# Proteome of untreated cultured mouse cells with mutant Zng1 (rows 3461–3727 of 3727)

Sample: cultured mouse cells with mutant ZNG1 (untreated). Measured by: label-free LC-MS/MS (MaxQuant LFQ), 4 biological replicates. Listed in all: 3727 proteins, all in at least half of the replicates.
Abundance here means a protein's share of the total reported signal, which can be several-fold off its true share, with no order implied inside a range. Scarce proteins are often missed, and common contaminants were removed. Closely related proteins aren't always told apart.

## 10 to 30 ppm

| Gene | Description |
| --- | --- |
| Acbd6 | Acyl-CoA-binding domain-containing protein 6 |
| Actr8 | Actin-related protein 8 |
| Add3 | Gamma-adducin |
| Als2cl | ALS2 C-terminal-like protein |
| Amdhd2 | N-acetylglucosamine-6-phosphate deacetylase |
| Amot | Angiomotin |
| Ap3s1 | AP-3 complex subunit sigma-1 |
| Arhgap5 | Rho GTPase-activating protein 5 |
| Atad2 | ATPase family AAA domain-containing protein 2 |
| Atg16l1 | Autophagy-related protein 16-1 |
| Avl9 | Late secretory pathway protein AVL9 homolog |
| Bcat2 | Branched-chain-amino-acid aminotransferase, mitochondrial |
| Bckdk | Branched-chain alpha-ketoacid dehydrogenase kinase |
| Bnip1 | Vesicle transport protein SEC20 |
| Carnmt1 | Carnosine N-methyltransferase |
| Cbfb | Core-binding factor subunit beta |
| Ccnd1 | G1/S-specific cyclin-D1 |
| Cdca8 | Borealin |
| Champ1 | Chromosome alignment-maintaining phosphoprotein 1 |
| Chmp3 | Charged multivesicular body protein 3 |
| Cnot7 | CCR4-NOT transcription complex subunit 7 |
| Col4a1 | Collagen alpha-1(IV) chain |
| Creb1 | Cyclic AMP-responsive element-binding protein 1 |
| Ctsh | Pro-cathepsin H |
| Cul4a | Cullin-4A |
| Dctn6 | Dynactin subunit 6 |
| Ddx55 | ATP-dependent RNA helicase DDX55 |
| Desi1 | Desumoylating isopeptidase 1 |
| Dhx8 | ATP-dependent RNA helicase DHX8 |
| Dnajc10 | DnaJ homolog subfamily C member 10 |
| Dock1 | Dedicator of cytokinesis protein 1 |
| Dock11 | Dedicator of cytokinesis protein 11 |
| Dpcd | Protein DPCD |
| Dsn1 | Kinetochore-associated protein DSN1 homolog |
| Dusp14 | Dual specificity protein phosphatase 14 |
| Eif4e2 | Eukaryotic translation initiation factor 4E type 2 |
| Eif4enif1 | Eukaryotic translation initiation factor 4E transporter |
| Eloa | Elongin-A |
| Elp4 | Elongator complex protein 4 |
| Eya3 | Protein phosphatase EYA3 |
| Fgf1 | Fibroblast growth factor 1 |
| Fmnl3 | Formin-like protein 3 |
| Fnbp1l | Formin-binding protein 1-like |
| Galnt7 | N-acetylgalactosaminyltransferase 7 |
| Gfm2 | Ribosome-releasing factor 2, mitochondrial |
| Golga3 | Golgin subfamily A member 3 |
| Golga5 | Golgin subfamily A member 5 |
| Gpalpp1 | GPALPP motifs-containing protein 1 |
| Gphn | Gephyrin |
| Gtf3c3 | General transcription factor IIIC, polypeptide 3 |
| Gusb | Beta-glucuronidase |
| Gyg1 | Glycogenin-1 |
| Haus4 | HAUS augmin-like complex subunit 4 |
| Hdgfl2 | Hepatoma-derived growth factor-related protein 2 |
| Heatr6 | HEAT repeat-containing protein 6 |
| Hook1 | Protein Hook homolog 1 |
| Hoxb9 | Homeobox protein Hox-B9 |
| Hs2st1 | Heparan sulfate 2-O-sulfotransferase 1 |
| Hypk | Huntingtin-interacting protein K |
| Ifrd2 | Interferon-related developmental regulator 2 |
| Imp3 | U3 small nucleolar ribonucleoprotein protein IMP3 |
| Irf3 | Interferon regulatory factor 3 |
| Isca2 | Iron-sulfur cluster assembly 2 homolog, mitochondrial |
| Isy1 | Pre-mRNA-splicing factor ISY1 homolog |
| Itgav | Integrin alpha-V |
| Kdsr | 3-ketodihydrosphingosine reductase |
| Krr1 | KRR1 small subunit processome component homolog |
| Lancl1 | Glutathione S-transferase LANCL1 |
| Limd1 | LIM domain-containing protein 1 |
| Lpcat1 | Lysophosphatidylcholine acyltransferase 1 |
| Marcks | Myristoylated alanine-rich C-kinase substrate |
| Mark3 | MAP/microtubule affinity-regulating kinase 3 |
| Med25 | Mediator of RNA polymerase II transcription subunit 25 |
| Mfn1 | Mitofusin-1 |
| Mmtag2 | Multiple myeloma tumor-associated protein 2 homolog |
| Mpc2 | Mitochondrial pyruvate carrier 2 |
| Mpp7 | MAGUK p55 subfamily member 7 |
| Mrm3 | rRNA methyltransferase 3, mitochondrial |
| Mrpl20 | Large ribosomal subunit protein bL20m |
| Mrtfb | Myocardin-related transcription factor B |
| Mt1 | Metallothionein-1 |
| Mt2 | Metallothionein-2 |
| Mtif2 | Translation initiation factor IF-2, mitochondrial |
| Mtnd4 | NADH-ubiquinone oxidoreductase chain 4 |
| Nav2 | Neuron navigator 2 |
| Nedd8 | Ubiquitin-like protein NEDD8 |
| Nol8 | Nucleolar protein 8 |
| Nsd2 | Histone-lysine N-methyltransferase NSD2 |
| Ntan1 | Protein N-terminal asparagine amidohydrolase |
| Orc1 | Origin recognition complex subunit 1 |
| Orc2 | Origin recognition complex subunit 2 |
| Ormdl2 | ORM1-like protein 2 |
| Oxnad1 | Oxidoreductase NAD-binding domain-containing protein 1 |
| Pc | Pyruvate carboxylase, mitochondrial |
| Pcsk9 | Proprotein convertase subtilisin/kexin type 9 |
| Pfdn5 | Prefoldin subunit 5 |
| Pimreg | Protein PIMREG |
| Plau | Urokinase-type plasminogen activator |
| Pom121 | Nuclear envelope pore membrane protein POM 121 |
| Pphln1 | Periphilin-1 |
| Ppm1a | Protein phosphatase 1A |
| Ppp1r18 | Phostensin |
| Ppt2 | Lysosomal thioesterase PPT2 |
| Rab23 | Ras-related protein Rab-23 |
| Raf1 | RAF proto-oncogene serine/threonine-protein kinase |
| Rap1gap2 | Rap1 GTPase-activating protein 2 |
| Rars2 | Probable arginine--tRNA ligase, mitochondrial |
| Rbm22 | Pre-mRNA-splicing factor RBM22 |
| Rbm5 | RNA-binding protein 5 |
| Rbm6 | RNA binding motif protein 6 |
| Rcl1 | RNA 3'-terminal phosphate cyclase-like protein |
| Riok3 | Serine/threonine-protein kinase RIO3 |
| Rlim | E3 ubiquitin-protein ligase RLIM |
| Rmdn3 | Regulator of microtubule dynamics protein 3 |
| Rnf7 | RING-box protein 2 |
| Rps6ka4 | Ribosomal protein S6 kinase alpha-4 |
| Rrp9 | U3 small nucleolar RNA-interacting protein 2 |
| Rsrc2 | Arginine/serine-rich coiled-coil protein 2 |
| Sec16a | Protein transport protein Sec16A |
| Setd1a | Histone-lysine N-methyltransferase SETD1A |
| Setdb1 | Histone-lysine N-methyltransferase SETDB1 |
| Sh3d19 | SH3 domain-containing protein 19 |
| Slc35e1 | Solute carrier family 35 member E1 |
| Slc39a7 | Zinc transporter SLC39A7 |
| Smap1 | Stromal membrane-associated protein 1 |
| Stambp | STAM-binding protein |
| Steap1 | STEAP1 protein |
| Steep1 | STING ER exit protein |
| Stx16 | Syntaxin-16 |
| Sugp1 | SURP and G-patch domain-containing protein 1 |
| Tapbp | Tapasin |
| Tbc1d1 | TBC1 domain family member 1 |
| Tdp1 | Tyrosyl-DNA phosphodiesterase 1 |
| Tex30 | Testis-expressed protein 30 |
| Thyn1 | Thymocyte nuclear protein 1 |
| Timm17b | Mitochondrial import inner membrane translocase subunit Tim17-B |
| Tm9sf1 | Transmembrane 9 superfamily member 1 |
| Tmem30a | Cell cycle control protein 50A |
| Tmem9 | Proton-transporting V-type ATPase complex assembly regulator TMEM9 |
| Tnfaip8 | Tumor necrosis factor alpha-induced protein 8 |
| Trip11 | Thyroid hormone receptor interactor 11 |
| Ube2g2 | Ubiquitin-conjugating enzyme E2 G2 |
| Usp3 | Ubiquitin carboxyl-terminal hydrolase 3 |
| Usp36 | Ubiquitin carboxyl-terminal hydrolase 36 |
| Utp4 | U3 small nucleolar RNA-associated protein 4 homolog |
| Vars2 | Valine--tRNA ligase, mitochondrial |
| Vkorc1l1 | Vitamin K epoxide reductase complex subunit 1-like protein 1 |
| Vps52 | Vacuolar protein sorting-associated protein 52 homolog |
| Wdr48 | WD repeat-containing protein 48 |
| Zbtb7a | Zinc finger and BTB domain-containing protein 7A |
| Zbtb8os | Protein archease |
| Znf281 | Zinc finger protein 281 |
| Znf706 | Zinc finger protein 706 |

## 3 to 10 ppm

| Gene | Description |
| --- | --- |
| Abcb8 | Mitochondrial potassium channel ATP-binding subunit |
| Agap3 | Arf-GAP with GTPase, ANK repeat and PH domain-containing protein 3 |
| Ajuba | LIM domain-containing protein ajuba |
| Ankhd1 | Ankyrin repeat and KH domain containing 1 |
| Arhgap35 | Rho GTPase-activating protein 35 |
| Armc1 | Armadillo repeat-containing protein 1 |
| Casc3 | Protein CASC3 |
| Ccdc50 | Coiled-coil domain-containing protein 50 |
| Ccdc51 | Mitochondrial potassium channel |
| Ccs | Copper chaperone for superoxide dismutase |
| Cd44 | CD44 antigen |
| Cdk17 | Cyclin-dependent kinase 17 |
| Chd1 | Chromodomain-helicase-DNA-binding protein 1 |
| Ciao2a | Cytosolic iron-sulfur assembly component 2A |
| Clcc1 | Chloride channel CLIC-like protein 1 |
| Clp1 | Polyribonucleotide 5'-hydroxyl-kinase Clp1 |
| Cobll1 | Cordon-bleu protein-like 1 |
| Crbn | Protein cereblon |
| Cript | Cysteine-rich PDZ-binding protein |
| Dhx33 | ATP-dependent RNA helicase DHX33 |
| Diablo | Diablo IAP-binding mitochondrial protein |
| Dph5 | Diphthine methyl ester synthase |
| Dpp9 | Dipeptidyl peptidase 9 |
| Ell | RNA polymerase II elongation factor ELL |
| Ephx1 | Epoxide hydrolase 1 |
| Erbin | Erbin |
| Fbxo6 | F-box only protein 6 |
| Fhip2a | FHF complex subunit HOOK interacting protein 2A |
| Foxo1 | Forkhead box protein O1 |
| Gfer | FAD-linked sulfhydryl oxidase ALR |
| Gstz1 | Maleylacetoacetate isomerase |
| Gtf3c4 | General transcription factor 3C polypeptide 4 |
| Gvin1 | Interferon-induced very large GTPase 1 |
| Hmgn2 | Non-histone chromosomal protein HMG-17 |
| Hnf1b | Hepatocyte nuclear factor 1-beta |
| Ifrd1 | Interferon-related developmental regulator 1 |
| Ilkap | Integrin-linked kinase-associated serine/threonine phosphatase 2C |
| Katna1 | Katanin p60 ATPase-containing subunit A1 |
| Keap1 | Kelch-like ECH-associated protein 1 |
| Kifc5b | Kinesin-like protein |
| Kin | DNA/RNA-binding protein KIN17 |
| Letmd1 | LETM1 domain-containing protein 1 |
| Mars2 | Methionine--tRNA ligase, mitochondrial |
| Mast4 | Microtubule-associated serine/threonine-protein kinase 4 |
| Max | Protein max |
| Mecom | Histone-lysine N-methyltransferase MECOM |
| Med4 | Mediator of RNA polymerase II transcription subunit 4 |
| Minpp1 | Multiple inositol polyphosphate phosphatase 1 |
| Mlh1 | DNA mismatch repair protein Mlh1 |
| Mlkl | Mixed lineage kinase domain-like protein |
| Mob2 | MOB kinase activator 2 |
| Mon2 | Protein MON2 homolog |
| Mrpl43 | Large ribosomal subunit protein mL43 |
| Myadm | Myeloid-associated differentiation marker |
| Ncaph2 | Condensin-2 complex subunit H2 |
| Ndc80 | Kinetochore protein NDC80 homolog |
| Nr2c2ap | Nuclear receptor 2C2-associated protein |
| Nufip1 | FMR1-interacting protein NUFIP1 |
| Otulin | Ubiquitin thioesterase otulin |
| Oxa1l | Mitochondrial inner membrane protein OXA1L |
| Pals2 | Protein PALS2 |
| Pcf11 | Pre-mRNA cleavage complex 2 protein Pcf11 |
| Pcyt1a | Choline-phosphate cytidylyltransferase A |
| Pdia5 | Protein disulfide-isomerase A5 |
| Pip4p1 | Type 1 phosphatidylinositol 4,5-bisphosphate 4-phosphatase |
| Plpp1 | Phospholipid phosphatase 1 |
| Ppic | Peptidyl-prolyl cis-trans isomerase C |
| Ppp4r1 | Serine/threonine-protein phosphatase 4 regulatory subunit 1 |
| Prps1l1 | ribose-phosphate diphosphokinase |
| Ptprk | Receptor-type tyrosine-protein phosphatase kappa |
| Q3U6N9 | UPF0488 protein C8orf33 homolog |
| R3hcc1 | R3H and coiled-coil domain-containing protein 1 |
| R3hdm4 | R3H domain-containing protein 4 |
| Rab11fip1 | Rab11 family-interacting protein 1 |
| Rab12 | Ras-related protein Rab-12 |
| Rap2b | Ras-related protein Rap-2b |
| Rbm33 | RNA-binding protein 33 |
| Reps1 | RalBP1-associated Eps domain-containing protein 1 |
| Retreg1 | Reticulophagy regulator 1 |
| Ripk1 | Receptor-interacting serine/threonine-protein kinase 1 |
| Rmdn1 | Regulator of microtubule dynamics protein 1 |
| Sec23a | Protein transport protein Sec23A |
| Septin4 | Septin-4 |
| Serpinb6b | NK13 |
| Ska3 | SKA complex subunit 3 |
| Slc27a4 | Long-chain fatty acid transport protein 4 |
| Slc38a10 | Solute carrier family 38 member 10 |
| Slc44a1 | Choline transporter-like protein 1 |
| Snip1 | Smad nuclear-interacting protein 1 |
| Sntb2 | Beta-2-syntrophin |
| Snx16 | Sorting nexin-16 |
| Spdl1 | Protein Spindly |
| Spry4 | Protein sprouty homolog 4 |
| Spty2d1 | Protein SPT2 homolog |
| Srgap2 | SLIT-ROBO Rho GTPase-activating protein 2 |
| Stom | Stomatin |
| Stx7 | Syntaxin-7 |
| Sult2b1 | Sulfotransferase 2B1 |
| Sun1 | SUN domain-containing protein 1 |
| Tarbp1 | tRNA (guanosine(18)-2'-O)-methyltransferase TARBP1 |
| Tars2 | Threonine--tRNA ligase, mitochondrial |
| Timm29 | Mitochondrial import inner membrane translocase subunit Tim29 |
| Toe1 | Target of EGR1 protein 1 |
| Tpmt | Thiopurine S-methyltransferase |
| Traf4 | TNF receptor-associated factor 4 |
| Trappc11 | Trafficking protein particle complex subunit 11 |
| Ttf2 | Transcription termination factor 2 |
| Upf3b | UPF3 regulator of nonsense transcripts homolog B (yeast) |
| Usp16 | Ubiquitin carboxyl-terminal hydrolase 16 |
| Usp34 | Ubiquitin carboxyl-terminal hydrolase 34 |
| Zfand5 | AN1-type zinc finger protein 5 |
| Zfand6 | AN1-type zinc finger protein 6 |

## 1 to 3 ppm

| Symbol | Protein name |
| --- | --- |
| Ccnl1 | Cyclin-L1 |

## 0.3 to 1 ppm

| Gene name | Name |
| --- | --- |
| Mideas | Mitotic deacetylase associated SANT domain protein |